# Lysosomal acid glucosylceramidase (Gba1), Mus musculus (entries 1 to 169 of 339)

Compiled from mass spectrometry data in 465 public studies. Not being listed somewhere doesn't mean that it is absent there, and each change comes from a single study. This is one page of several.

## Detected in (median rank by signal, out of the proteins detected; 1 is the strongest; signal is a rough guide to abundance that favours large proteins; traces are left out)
• lymph node fibroblastic reticular cells — rank 200 of 2800 (1 study)
• GT1-7 cells — rank 370 of 3700 (1 study)
• nucleus pulposus — rank 520 of 4300 (1 study)
• Hoxb8-derived macrophages — rank 570 of 5100 (2 studies, 510 to 630)
• podocytes — rank 700 of 7400 (1 study)
• pericytes — rank 630 of 5000 (1 study)
• Hepa 1-6 cells — rank 810 of 7800 (1 study)
• liver endothelial cells — rank 600 of 4100 (1 study)
• saliva — rank 510 of 2700 (1 study)
• preosteoclasts — rank 760 of 5600 (1 study)
• pulmonary artery smooth muscle cells — rank 490 of 2200 (1 study)
• MIN6 cells — rank 790 of 5600 (2 studies, 590 to 990)
• bone marrow-derived macrophages — rank 630 of 3600 (13 studies, middle half 520 to 790)
• bone marrow-derived macrophages (Mus musculus with Mycobacterium avium) — rank 500 of 2100 (1 study)
• tear fluid — rank 400 of 1300 (2 studies, 370 to 430)
• kidney glomerulus — rank 1100 of 8800 (1 study)
• astrocytes — rank 990 of 6800 (2 studies, 300 to 1700)
• bone marrow-derived dendritic cells (Mus musculus with Murine coronavirus) — rank 620 of 2600 (1 study)
• bone marrow-derived dendritic cells — rank 620 of 2600 (1 study)
• cultured microglia — rank 1100 of 7000 (1 study)
• N9 microglia — rank 1000 of 6300 (1 study)
• liver sinusoidal endothelial cells — rank 1000 of 6500 (1 study)
• cortical cultures (Mus musculus with Human alphaherpesvirus 1) — rank 850 of 4100 (1 study)
• reprogrammed hepatocytes — rank 840 of 3800 (1 study)
• cortical cultures — rank 900 of 4200 (1 study)
• C2C12 cells — rank 1100 of 6100 (2 studies, 680 to 1500)
• immortalized bone marrow-derived macrophages — rank 1000 of 5100 (3 studies, 640 to 2700)
• cortical astrocytes — rank 1200 of 6500 (1 study)
• IMG microglial cells — rank 1300 of 7700 (2 studies, 1100 to 1500)
• splenic red pulp macrophages — rank 1200 of 6400 (1 study)
• J774A.1 cells — rank 1200 of 5900 (1 study)
• 3T3-L1 adipocytes — rank 840 of 3000 (1 study)
• hepatocytes — rank 1100 of 5300 (4 studies, 780 to 2700)
• dorsal root ganglion macrophages — rank 680 of 1900 (1 study)
• liver-recruited macrophages — rank 1100 of 4600 (1 study)
• BV-2 cells — rank 1000 of 4300 (4 studies, 610 to 1200)
• pancreatic cancer cells — rank 1400 of 7100 (1 study)
• ML-1 cells — rank 1400 of 7000 (1 study)
• pancreatic islets — rank 1300 of 5900 (5 studies, 1100 to 2000)
• C2C12 myotubes — rank 1300 of 5300 (2 studies, 760 to 1800)
• mast cells — rank 1400 of 6600 (1 study)
• skin fibroblasts — rank 1300 of 5400 (1 study)
• B16 cells — rank 1300 of 5600 (1 study)
• lung fibroblasts — rank 1500 of 7100 (1 study)
• reticulocytes — rank 890 of 2500 (1 study)
• RAW264.7 cells — rank 1300 of 5100 (4 studies, 870 to 1800)
• large intestine — rank 1500 of 7300 (1 study)
• hippocampal neurons — rank 1600 of 7300 (2 studies, 1500 to 1700)
• visceral adipose tissue — rank 1700 of 8700 (1 study)
• gonadal white adipocytes — rank 1700 of 7600 (1 study)
• alveolar macrophages — rank 1200 of 4000 (1 study)
• KPK cells — rank 1200 of 3700 (1 study)
• primary neurons — rank 1800 of 9200 (1 study)
• NSC-34 cells — rank 1500 of 6300 (1 study)
• immortalized macrophages — rank 1400 of 4900 (1 study)
• KP-1 cells — rank 1200 of 3600 (1 study)
• synovial fluid cells — rank 1100 of 3100 (1 study)
• calvarial osteoblasts — rank 1400 of 4800 (1 study)
• hepatoma cells — rank 1800 of 8600 (1 study)
• intestinal epithelial cells — rank 1700 of 7300 (1 study)
• E0771 cells — rank 1500 of 6000 (1 study)
• mini-oocytes — rank 1600 of 6000 (1 study)
• mammary xenograft tumor (Homo sapiens with Mus musculus) — rank 1800 of 8100 (1 study)
• Hoxb8-derived neutrophils — rank 1300 of 3900 (1 study)
• cortico-hippocampal neurons — rank 1300 of 3800 (1 study)
• ileum — rank 1600 of 6100 (1 study)
• proximal colon — rank 1600 of 5900 (1 study)
• gonadal adipose tissue — rank 1700 of 6400 (1 study)
• stomach — rank 1800 of 7700 (3 studies, 1300 to 2000)
• BMA3.1A7 cells — rank 1600 of 5500 (1 study)
• forepaw — rank 1300 of 3500 (1 study)
• primary hepatocytes — rank 1500 of 4900 (2 studies, 1200 to 1900)
• RAW264.7 cells (Mus musculus with Streptococcus suis) — rank 1200 of 2800 (1 study)
• microglia — rank 1600 of 5600 (10 studies, middle half 1000 to 2000)
• spinal cord neural stem cells — rank 1600 of 5400 (1 study)
• gonadal white adipose tissue — rank 720 of 1000 (1 study)
• fibroblasts — rank 1800 of 6400 (2 studies, 1200 to 2300)
• Y1 cells — rank 1300 of 3400 (1 study)
• peritoneal macrophages — rank 1900 of 6800 (1 study)
• Neuro-2a cells — rank 1400 of 3500 (3 studies, 1100 to 1800)
• MutuDC cells — rank 1800 of 6400 (1 study)
• distal colon — rank 1800 of 6000 (1 study)
• B16-F10 cells — rank 2000 of 7400 (1 study)
• mixed forebrain culture — rank 1400 of 3300 (1 study)
• back skin — rank 1400 of 3600 (1 study)
• cerebrospinal fluid — rank 1100 of 2100 (2 studies, 820 to 1400)
• inhibitory forebrain neurons — rank 1500 of 3800 (1 study)
• cortical neurons — rank 1900 of 5800 (6 studies, 1300 to 3000)
• spinal cord macrophages — rank 2200 of 8400 (1 study)
• neural stem cells — rank 1600 of 4000 (3 studies, 560 to 4100)
• blastocyst — rank 1800 of 5100 (2 studies, 1600 to 1900)
• tenocytes — rank 1900 of 6200 (1 study)
• colon epithelial cells — rank 1900 of 5800 (4 studies, 1400 to 2400)
• MEF cells — rank 1800 of 5100 (1 study)
• embryonic fibroblasts — rank 1700 of 4800 (22 studies, middle half 1300 to 2500)
• forebrain — rank 2200 of 7600 (1 study)
• forebrain excitatory neurons — rank 1700 of 4700 (1 study)
• skin — rank 1300 of 2700 (3 studies, 900 to 2200)
• cortex — rank 2100 of 6700 (1 study)
• blood basophils — rank 1600 of 3700 (1 study)
• AML12 cells — rank 2000 of 5800 (2 studies, 1900 to 2100)
• small intestine — rank 2000 of 6000 (2 studies, 1400 to 2600)
• liver — rank 1900 of 5200 (71 studies, middle half 1600 to 2300)
• lineage-negative bone marrow cells — rank 1700 of 4000 (1 study)
• suprachiasmatic nucleus — rank 1000 of 1500 (1 study)
• subcutaneous adipose tissue — rank 2100 of 6200 (2 studies, 1800 to 2400)
• LM3 cells — rank 2000 of 5800 (1 study)
• colon epithelium (Mus musculus with Citrobacter rodentium) — rank 2200 of 6300 (1 study)
• monocytic MDSCs — rank 1200 of 1900 (1 study)
• Hoxb8 progenitor cells — rank 1900 of 4800 (1 study)
• lung tumor — rank 2000 of 5500 (1 study)
• brown adipose tissue — rank 2000 of 5300 (6 studies, 1900 to 2900)
• kidney medullary cells — rank 1800 of 4200 (1 study)
• NCU10K cells — rank 1700 of 3600 (1 study)
• blood plasma — rank 1400 of 2400 (1 study)
• dorsal root ganglion — rank 2500 of 7600 (2 studies, 2400 to 2600)
• pancreas — rank 2500 of 7400 (2 studies, 2400 to 2600)
• lung adenocarcinoma cells — rank 2100 of 5500 (1 study)
• spinal cord stem cell cultures — rank 2500 of 7700 (1 study)
• subcutaneous white adipose tissue — rank 2300 of 6100 (3 studies, 1500 to 2500)
• NIH-3T3 cells — rank 2100 of 4900 (5 studies, 1500 to 2800)
• bEnd.3 cells — rank 2200 of 5300 (2 studies, 2100 to 2300)
• Th2 cells — rank 2600 of 7200 (2 studies, 2300 to 2800)
• neuroblastoma tumor — rank 2800 of 8200 (2 studies, 2500 to 3100)
• iKras PDAC cells — rank 2200 of 5100 (1 study)
• hematopoietic progenitor cells — rank 2500 of 6600 (1 study)
• cardiac outflow tract — rank 2400 of 6200 (1 study)
• thoracic aorta — rank 2700 of 7900 (1 study)
• superior mesenteric artery — rank 1600 of 2400 (1 study)
• cytotoxic T cells — rank 2600 of 6600 (5 studies, 1800 to 2900)
• jejunum — rank 2400 of 5400 (3 studies, 780 to 2600)
• bone marrow — rank 2800 of 7600 (2 studies, 2700 to 2900)
• small intestine epithelium — rank 2100 of 4200 (2 studies)
• B cells — rank 2800 of 7500 (1 study)
• brain endothelial cells — rank 2300 of 4900 (4 studies, 1100 to 3300)
• spleen — rank 2800 of 7500 (9 studies, middle half 2500 to 3000)
• sciatic nerve — rank 2400 of 5200 (2 studies, 1800 to 3000)
• osteoclasts — rank 1900 of 3400 (1 study)
• thymus — rank 3000 of 7900 (2 studies, 2700 to 3200)
• adipose tissue — rank 2700 of 6500 (1 study)
• intestine — rank 2900 of 7600 (3 studies, 920 to 3400)
• Th17 cells — rank 2600 of 6000 (1 study)
• femur — rank 2700 of 6200 (1 study)
• full-grown oocytes — rank 2200 of 4200 (1 study)
• embryo head — rank 2900 of 7400 (1 study)
• testis — rank 3100 of 8400 (3 studies, 2800 to 4100)
• colon — rank 2300 of 4800 (7 studies, 2000 to 2800)
• forearm bone — rank 2700 of 6400 (1 study)
• lung — rank 2800 of 6800 (10 studies, middle half 2500 to 3400)
• cardiomyocytes — rank 2600 of 5800 (2 studies, 2400 to 2800)
• aorta — rank 2400 of 4600 (2 studies, 2200 to 2500)
• pelvis — rank 2700 of 6100 (1 study)
• glomeruli — rank 3500 of 9700 (1 study)
• cortical thymic epithelial cells — rank 1900 of 2900 (1 study)
• mIMCD-3 cells — rank 2500 of 5100 (2 studies, 1800 to 3200)
• AML cells — rank 2700 of 5600 (1 study)
• fetal liver HSPCs — rank 2200 of 3800 (1 study)
• cancer-associated fibroblasts — rank 2700 of 5500 (1 study)
• colon (Mus musculus with Citrobacter rodentium) — rank 2500 of 4700 (1 study)
• prostate — rank 2000 of 3100 (2 studies)
• pancreatic epithelial cells — rank 2700 of 5400 (1 study)
• lymph node T cells — rank 3100 of 7000 (1 study)
• epididymal white adipose tissue — rank 2600 of 4800 (3 studies, 1900 to 3000)
• quadriceps muscle — rank 2500 of 4200 (2 studies, 1800 to 3100)
• primary myoblasts — rank 2700 of 5000 (2 studies, 2500 to 2800)
• neocortex — rank 2700 of 5100 (1 study)
• heart left ventricle — rank 2700 of 5100 (2 studies, 2300 to 3200)
• bone marrow inflammatory monocytes — rank 3100 of 6700 (1 study)
• T cells — rank 2900 of 5700 (2 studies, 2400 to 3400)